# E2RHH8 (ATP synthase subunit d, mitochondrial) in Canis lupus

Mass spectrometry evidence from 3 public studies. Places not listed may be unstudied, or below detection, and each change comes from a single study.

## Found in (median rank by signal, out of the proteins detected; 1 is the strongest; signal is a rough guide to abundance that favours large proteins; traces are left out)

  SI-6 cells (Canis lupus familiaris with Influenza A virus); rank 460 of 1300 (1 study)
  MDCK cells (Canis lupus familiaris with Influenza A virus); rank 470 of 1300 (1 study)

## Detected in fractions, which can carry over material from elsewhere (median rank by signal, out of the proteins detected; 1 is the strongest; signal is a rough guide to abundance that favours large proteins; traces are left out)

  cecum, mucus; rank 170 of 2700 (1 study)
  distal colon, mucus; rank 230 of 3600 (1 study)
  jejunum, mucus; rank 250 of 3500 (1 study)
  duodenum, mucus; rank 260 of 3300 (1 study)
  proximal colon, mucus; rank 260 of 3200 (1 study)
  ileum, mucus; rank 430 of 3100 (1 study)

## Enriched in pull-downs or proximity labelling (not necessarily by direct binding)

  Pals1-APEX2-EGFP (0 min) vs NES-APEX2 control [streptavidin pull-downs of APEX2 proximity-labelled proteins from MDCK-II cells]: 3-fold (n=4)